MAP3K5 – Uncharacterized protein in Sus scrofa

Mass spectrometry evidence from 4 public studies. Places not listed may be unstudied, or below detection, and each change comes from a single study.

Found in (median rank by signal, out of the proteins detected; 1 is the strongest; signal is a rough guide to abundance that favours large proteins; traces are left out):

  anterior pituitary cells [#1700 of 6400 (1 study)]
  left ventricle [#1900 of 5000 (1 study)]
  right ventricle [#2400 of 5000 (1 study)]
  pancreas [#4300 of 6900 (1 study)]
  pancreatic ductal organoids [#5500 of 8300 (1 study)]

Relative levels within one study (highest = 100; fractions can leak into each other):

  left ventricle 100, right ventricle 61, right atrium 6, left atrium 4

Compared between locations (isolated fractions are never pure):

  left atrium vs left ventricle — heart tissue biopsies of pigs — 26-fold lower (n=3)
  right atrium vs right ventricle — heart tissue biopsies of pigs — 11-fold lower (n=3)